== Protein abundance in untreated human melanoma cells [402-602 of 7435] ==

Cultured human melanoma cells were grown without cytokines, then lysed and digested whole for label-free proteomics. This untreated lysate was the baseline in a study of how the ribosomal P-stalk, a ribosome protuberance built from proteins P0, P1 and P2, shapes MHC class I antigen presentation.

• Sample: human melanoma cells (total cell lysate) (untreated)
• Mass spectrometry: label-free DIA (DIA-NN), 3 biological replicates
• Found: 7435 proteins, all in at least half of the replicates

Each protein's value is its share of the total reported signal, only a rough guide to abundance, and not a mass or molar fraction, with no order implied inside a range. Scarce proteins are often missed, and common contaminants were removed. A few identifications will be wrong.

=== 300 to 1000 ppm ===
• Fatty acid CoA ligase Acsl3 (ACSL3)
• Actin-related protein 2 (ACTR2)
• Actin-related protein 3 (ACTR3)
• Alcohol dehydrogenase class-3 (ADH5)
• Adenylosuccinate lyase (ADSL)
• Aminoacyl tRNA synthase complex-interacting multifunctional protein 2 (AIMP2)
• Adenylate kinase 2, mitochondrial (AK2)
• Retinaldehyde dehydrogenase 3 (ALDH1A3)
• 4-trimethylaminobutyraldehyde dehydrogenase (ALDH9A1)
• Acylamino-acid-releasing enzyme (APEH)
• DNA repair nuclease/redox regulator APEX1 (APEX1)
• Copper transport protein ATOX1 (ATOX1)
• V-type proton ATPase subunit E 1 (ATP6V1E1)
• eIF5-mimic protein 1 (BZW2)
• Cullin-associated NEDD8-dissociated protein 1 (CAND1)
• Calpain-2 catalytic subunit (CAPN2)
• Caprin-1 (CAPRIN1)
• F-actin-capping protein subunit alpha-1 (CAPZA1)
• Cell cycle and apoptosis regulator protein 2 (CCAR2)
• Cyclin-dependent kinase 2 (CDK2)
• Cysteine and histidine-rich domain-containing protein 1 (CHORDC1)
• Methylosome subunit pICln (CLNS1A)
• 2',3'-cyclic-nucleotide 3'-phosphodiesterase (CNP)
• Coatomer subunit alpha (COPA)
• Coatomer subunit beta' (COPB2)
• COP9 signalosome complex subunit 6 (COPS6)
• Coronin-1B (CORO1B)
• Oxygen-dependent coproporphyrinogen-III oxidase, mitochondrial (CPOX)
• Cold shock domain-containing protein E1 (CSDE1)
• Src substrate cortactin (CTTN)
• L-dopachrome tautomerase (DCT)
• Dynactin subunit 2 (DCTN2)
• D-dopachrome decarboxylase (DDT)
• ATP-dependent RNA helicase DDX1 (DDX1)
• Dynamin-1-like protein (DNM1L)
• Eukaryotic translation initiation factor 3 subunit A (EIF3A)
• Eukaryotic translation initiation factor 3 subunit C (EIF3C)
• Eukaryotic translation initiation factor 4B (EIF4B)
• Eukaryotic translation initiation factor 4E (EIF4E)
• Eukaryotic translation initiation factor 4 gamma 1 (EIF4G1)
• Peptidyl-prolyl cis-trans isomerase FKBP2 (FKBP2)
• Peptidyl-prolyl cis-trans isomerase FKBP4 (FKBP4)
• Ferritin heavy chain (FTH1)
• Growth/differentiation factor 15 (GDF15)
• Rab GDP dissociation inhibitor beta (GDI2)
• Aspartate aminotransferase, mitochondrial (GOT2)
• Glutathione reductase, mitochondrial (GSR)
• Glutathione synthetase (GSS)
• Hexokinase-1 (HK1)
• Hypoxia up-regulated protein 1 (HYOU1)
• Isoleucine--tRNA ligase, cytoplasmic (IARS1)
• Importin-7 (IPO7)
• Kinetochore-associated protein 1 (KNTC1)
• Lysosome-associated membrane glycoprotein 1 (LAMP1)
• Lysosome-associated membrane glycoprotein 2 (LAMP2)
• Cytosol aminopeptidase (LAP3)
• LIM domain and actin-binding protein 1 (LIMA1)
• U6 snRNA-associated Sm-like protein LSm3 (LSM3)
• Microtubule-associated protein 4 (MAP4)
• Muscleblind-like protein 2 (MBNL2/MBNL1)
• DNA replication licensing factor MCM3 (MCM3)
• DNA replication licensing factor MCM5 (MCM5)
• DNA replication licensing factor MCM7 (MCM7)
• C-1-tetrahydrofolate synthase, cytoplasmic (MTHFD1)
• Myeloid-derived growth factor (MYDGF)
• N-acetylneuraminate-9-phosphate synthase (NANS)
• Nucleosome assembly protein 1-like 1 (NAP1L1)
• NAD(P)H-hydrate epimerase (NAXE)
• Ubiquitin-like protein NEDD8 (NEDD8)
• NSFL1 cofactor p47 (NSFL1C)
• RNA cytosine C(5)-methyltransferase NSUN2 (NSUN2)
• Obg-like ATPase 1 (OLA1)
• Ubiquitin thioesterase OTUB1 (OTUB1)
• Serine/threonine-protein kinase OSR1 (OXSR1)
• Bifunctional 3'-phosphoadenosine 5'-phosphosulfate synthase 1 (PAPSS1)
• Protein-L-isoaspartate(D-aspartate) O-methyltransferase (PCMT1)
• PEST proteolytic signal-containing nuclear protein (PCNP)
• Xaa-Pro dipeptidase (PEPD)
• ATP-dependent 6-phosphofructokinase, muscle type (PFKM)
• Phosphoglucomutase-1 (PGM1)
• Protein phosphatase 1G (PPM1G)
• Protein phosphatase methylesterase 1 (PPME1)
• Serine/threonine-protein phosphatase 2A catalytic subunit beta isoform (PPP2CB/PPP2CA)
• Peroxiredoxin-4 (PRDX4)
• Ribose-phosphate pyrophosphokinase 2 (PRPS2/PRPS1)
• Proteasome subunit beta type-3 (PSMB3)
• Proteasome subunit beta type-4 (PSMB4)
• 26S proteasome regulatory subunit 6A (PSMC3)
• 26S proteasome regulatory subunit 8 (PSMC5)
• 26S proteasome non-ATPase regulatory subunit 11 (PSMD11)
• Nicotinate-nucleotide pyrophosphorylase [carboxylating] (QPRT)
• Ras-related protein Rab-11A (RAB11A/RAB11B)
• Ras-related C3 botulinum toxin substrate 1 (RAC1)
• Ras-related C3 botulinum toxin substrate 3 (RAC3/RAC1)
• Ras-related protein Rap-1b (RAP1B/RAP1A)
• Large ribosomal subunit protein uL13 (RPL13A)
• Large ribosomal subunit protein uL22 (RPL17)
• Large ribosomal subunit protein eL20 (RPL18A)
• Large ribosomal subunit protein eL29 (RPL29)
• Large ribosomal subunit protein eL33 (RPL35A)
• Large ribosomal subunit protein uL18 (RPL5)
• Large ribosomal subunit protein P2 (RPLP2)
• Small ribosomal subunit protein uS12 (RPS23)
• Small ribosomal subunit protein uS7 (RPS5)
• RNA-splicing ligase RtcB homolog (RTCB)
• Lysosome membrane protein 2 (SCARB2)
• Protein transport protein Sec31A (SEC31A)
• Septin-2 (SEPTIN2)
• Serpin B6 (SERPINB6)
• Serpin B9 (SERPINB9)
• Splicing factor 3B subunit 2 (SF3B2)
• Superkiller complex protein 8 (SKIC8)
• S-phase kinase-associated protein 1 (SKP1)
• Alpha-synuclein (SNCA)
• Small nuclear ribonucleoprotein Sm D3 (SNRPD3)
• Putative small nuclear ribonucleoprotein G-like protein 15 (SNRPGP15/SNRPG)
• Spectrin beta chain, non-erythrocytic 2 (SPTBN2/SPTBN1)
• Single-stranded DNA-binding protein, mitochondrial (SSBP1)
• Stathmin-2 (STMN2)
• Serine-threonine kinase receptor-associated protein (STRAP)
• Synaptophysin-like protein 1 (SYPL1)
• Threonine--tRNA ligase 2, cytoplasmic (TARS3/TARS1)
• Tubulin-specific chaperone A (TBCA)
• Protein TFG (TFG)
• Transferrin receptor protein 1 (TFRC)
• Talin-1 (TLN1)
• Tropomyosin alpha-3 chain (TPM3)
• Tripeptidyl-peptidase 2 (TPP2)
• Tetraspanin-3 (TSPAN3)
• Twinfilin-1 (TWF1)
• NEDD8-activating enzyme E1 catalytic subunit (UBA3)
• SUMO-conjugating enzyme UBC9 (UBE2I)
• Ubiquitin-conjugating enzyme E2 Z (UBE2Z)
• Ubiquitin carboxyl-terminal hydrolase isozyme L5 (UCHL5)
• Ubiquitin recognition factor in ER-associated degradation protein 1 (UFD1)
• General vesicular transport factor p115 (USO1)
• Ubiquitin carboxyl-terminal hydrolase 14 (USP14)
• Xaa-Pro aminopeptidase 3 (XPNPEP3)
• Tyrosine--tRNA ligase, cytoplasmic (YARS1)
• 14-3-3 protein theta (YWHAQ)
• BUB3-interacting and GLEBS motif-containing protein ZNF207 (ZNF207)

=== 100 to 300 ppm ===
• Adenylosuccinate synthetase isozyme 2 (ADSS2)
• Adenylate kinase isoenzyme 1 (AK1)
• AP-2 complex subunit beta (AP2B1/AP1B1)
• Apoptosis inhibitor 5 (API5)
• Coatomer subunit delta (ARCN1)
• Rho GTPase-activating protein 1 (ARHGAP1)
• Actin-related protein 2/3 complex subunit 1B (ARPC1B)
• ATP synthase F(1) complex subunit beta, mitochondrial (ATP5F1B)
• V-type proton ATPase subunit B, brain isoform (ATP6V1B2)
• Barrier-to-autointegration factor (BANF1)
• Mitotic checkpoint protein BUB3 (BUB3)
• CTP synthase 1 (CTPS1)
• m7GpppX diphosphatase (DCPS)
• DnaJ homolog subfamily B member 1 (DNAJB1)
• Cytoplasmic dynein 1 light intermediate chain 2 (DYNC1LI2)
• Dynein light chain 1, cytoplasmic (DYNLL1/DYNLL2)
• Eukaryotic translation initiation factor 2 subunit 2 (EIF2S2)
• Eukaryotic translation initiation factor 3 subunit E (EIF3E)
• Eukaryotic translation initiation factor 3 subunit L (EIF3L)
• Protein enabled homolog (ENAH)
• Peptidyl-prolyl cis-trans isomerase FKBP3 (FKBP3)
• Glycine--tRNA ligase (GARS1)
• Stalled ribosome sensor GCN1 (GCN1)
• Gamma-glutamyl hydrolase (GGH)
• Glucosamine-6-phosphate deaminase 1 (GNPDA1)
• COP9 signalosome complex subunit 1 (GPS1)
• Glutathione S-transferase kappa 1 (GSTK1)
• Histone H4 (H4C1)
• Heterogeneous nuclear ribonucleoprotein F (HNRNPF)
• Ras GTPase-activating-like protein IQGAP1 (IQGAP1)
• Lysine--tRNA ligase (KARS1)
• Importin subunit alpha-1 (KPNA2)
• Glutathione S-transferase LANCL1 (LANCL1)
• Cation-dependent mannose-6-phosphate receptor (M6PR)
• Melanoma-associated antigen D2 (MAGED2)
• Mitogen-activated protein kinase 1 (MAPK1)
• DNA replication licensing factor MCM6 (MCM6)
• Malignant T-cell-amplified sequence 1 (MCTS1)
• N-alpha-acetyltransferase 15, NatA auxiliary subunit (NAA15)
• Nucleosome assembly protein 1-like 4 (NAP1L4)
• Magnesium transporter NIPA4 (NIPAL4)
• NPC intracellular cholesterol transporter 2 (NPC2)
• Nuclear migration protein nudC (NUDC)
• Polyadenylate-binding protein 4 (PABPC4)
• Platelet-activating factor acetylhydrolase IB subunit alpha1 (PAFAH1B3)
• 28 kDa heat- and acid-stable phosphoprotein (PDAP1)
• Prefoldin subunit 2 (PFDN2)
• PHD finger-like domain-containing protein 5A (PHF5A)
• Large ribosomal subunit protein eL21 (RPL21)
• Reticulon-4 (RTN4)
• Amino acid transporter heavy chain SLC3A2 (SLC3A2)
• Spermine synthase (SMS)
• NHP2-like protein 1 (SNU13)
• Serine/arginine-rich splicing factor 3 (SRSF3)
• Testin (TES)
• Splicing factor U2AF 65 kDa subunit (U2AF2)
• Uroporphyrinogen decarboxylase (UROD)
• Prefoldin subunit 3 (VBP1)
• Vacuolar protein sorting-associated protein 35 (VPS35)
• Vacuolar protein sorting-associated protein 4A (VPS4A)